# Pseudomonas putida Large ribosomal subunit protein uL14 (rplN) [Q88QM5]

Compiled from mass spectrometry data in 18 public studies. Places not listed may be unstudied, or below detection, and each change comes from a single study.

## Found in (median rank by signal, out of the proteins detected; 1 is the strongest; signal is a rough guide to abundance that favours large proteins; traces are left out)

  cultured cells — rank 91 of 2000 (17 studies, middle half 70 to 110)

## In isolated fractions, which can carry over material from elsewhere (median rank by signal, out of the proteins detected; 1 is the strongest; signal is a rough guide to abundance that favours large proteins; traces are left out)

  cultured cells, membranes — rank 120 of 2400 (1 study)

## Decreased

  CRISPRi PP_0813+PP_0814+PP_0815 vs control strain [Pseudomonas putida KT2440 CRISPRi strains engineered for isoprenol production]: 1.8-fold (n=3)